# TAP binding protein (Tapbp) in Rattus norvegicus [A0A8I5ZLY7]

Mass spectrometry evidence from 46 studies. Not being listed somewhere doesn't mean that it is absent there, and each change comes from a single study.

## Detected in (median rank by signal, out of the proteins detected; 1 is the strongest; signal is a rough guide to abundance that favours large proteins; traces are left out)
- R28 cells [#610 of 4200 (1 study)]
- glomerulus [#940 of 6200 (1 study)]
- blood [#520 of 1400 (1 study)]
- lung [#1300 of 7600 (2 studies, 1100 to 1500)]
- prostate [#930 of 3900 (1 study)]
- thymus [#1000 of 3800 (1 study)]
- atrial cardiomyocytes [#1200 of 4400 (1 study)]
- PC12 cells [#1200 of 3600 (1 study)]
- cultured neuronal cells [#1700 of 6300 (1 study)]
- biotube graft [#860 of 1600 (1 study)]
- NR8383 cells [#1700 of 6000 (1 study)]
- kidney tubules [#1700 of 5900 (1 study)]
- primary hepatocytes [#1100 of 2200 (1 study)]
- Sertoli cells [#1700 of 4400 (1 study)]
- liver [#1600 of 3700 (7 studies, 1300 to 2400)]
- heart [#2300 of 6400 (3 studies, 2200 to 2300)]
- kidney [#2500 of 7300 (3 studies, 2500 to 2900)]
- left ventricle [#2200 of 5400 (1 study)]
- right atrium [#2300 of 5700 (1 study)]
- ovary [#1600 of 2300 (1 study)]
- right ventricle [#2500 of 5300 (1 study)]
- left atrium [#2600 of 5600 (1 study)]
- astrocytes [#2100 of 3700 (1 study)]
- INS-1E cells [#2800 of 6300 (2 studies, 1700 to 3800)]
- submandibular gland [#2400 of 4700 (1 study)]
- RCS cells [#2100 of 3400 (1 study)]
- skeletal muscle [#2300 of 3400 (1 study)]
- neurointermediate lobe of pituitary [#3400 of 7400 (2 studies, 2900 to 3900)]
- testis [#2700 of 4400 (2 studies, 2000 to 3400)]
- cardiomyocytes [#2800 of 4700 (2 studies)]
- INS-1 cells [#3400 of 5000 (1 study)]
- bone marrow mesenchymal stromal cells [#4400 of 7300 (1 study)]

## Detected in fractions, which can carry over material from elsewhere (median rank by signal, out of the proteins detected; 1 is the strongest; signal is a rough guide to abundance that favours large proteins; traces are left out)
- liver, microsomes [#810 of 5400 (1 study)]
- L6 myoblasts, membranes [#1400 of 6200 (1 study)]
- INS-1E cells, membranes [#2300 of 9300 (1 study)]

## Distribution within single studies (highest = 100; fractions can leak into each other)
- lung 100, kidney 49, skeletal muscle 44, testis 30
- fractions of INS-1E cells: membranes 100, whole 49, nucleus 39

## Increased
- NHE6 knockout vs wild type — hippocampus of young (1.5-month-old) male rats — 1.3x (n=7)
- NHE6 knockout vs wild type — hippocampus of 8.5-month-old male rats — 2x (n=7)
- Tbx18 transduction vs GFP transduction — neonatal rat ventricular myocytes in culture — 2.6x (n=5)

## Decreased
- spontaneously hypertensive vs normotensive Wistar Kyoto rats at 30 weeks — cerebral arteries of spontaneously hypertensive rats vs cerebral arteries of Wistar Kyoto rats — 2.9x (n=4)
- spontaneously hypertensive vs Wistar Kyoto rats, both 30 weeks old — frontal cortex of 30-week-old rats — 2.1x (n=4)
- spontaneously hypertensive vs Wistar Kyoto rats, both 40 weeks old — frontal cortex of 40-week-old rats — 2x (n=4)
- thapsigargin 200 nM (16 h) vs untreated — rat INS-1E insulinoma cells — 1.8x (n=2)
- thapsigargin 200 nM (24 h) vs untreated — rat INS-1E insulinoma cells — 1.9x (n=2)
- 3 days of differentiation vs undifferentiated myoblasts — membrane-enriched fraction of rat L6 myoblast cell line differentiated into myotubes — 1.4x (n=3)
- 7-day myotubes vs undifferentiated myoblasts — membrane-enriched fraction of rat L6 myoblast cell line differentiated into myotubes — 1.3x (n=3)
- dexamethasone vs untreated, both at 24 h — primary liver sinusoidal endothelial cells from male Sprague Dawley rats, cultured on collagen — 1.5x (n=3)
- dexamethasone plus IL-1β vs IL-1β alone, at 24 h — primary liver sinusoidal endothelial cells from male Sprague Dawley rats, cultured on collagen — 1.4x (n=3)

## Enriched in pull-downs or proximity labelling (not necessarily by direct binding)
- UV crosslinking vs no UV, after pacSph labelling — streptavidin pull-downs of pacSph-labelled sphingolipid-protein complexes from Sgpl1-knockout rat Ins1E cells — 3.5x (n=4, technical repeats)

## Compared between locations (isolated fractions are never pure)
- membrane fraction vs total lysate — Rattus norvegicus INS-1E cells — 1.6x higher (n=3)
- tubules vs glomeruli, after ex vivo perifusion — Rattus norvegicus — 2.4x lower (n=3)
- lung vs kidney — Rattus norvegicus — 1.9x higher (n=4)
- testis vs kidney — Rattus norvegicus — 1.6x lower (n=4)